## pmbA – Putative modulator of DNA gyrase in Yersinia pestis

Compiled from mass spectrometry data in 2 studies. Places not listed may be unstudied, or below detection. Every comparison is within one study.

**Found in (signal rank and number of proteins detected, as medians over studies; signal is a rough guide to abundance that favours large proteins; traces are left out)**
• cultured cells — #570 of 1600 (1 study)
• flea proventriculus (Yersinia pestis with Xenopsylla cheopis) — #610 of 1300 (1 study)

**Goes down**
• hdfR deletion vs wild type, grown at 37 °C [Yersinia pestis KIM10+ grown in LB broth at 37 °C to mid-exponential phase]: 1.7× (n=5)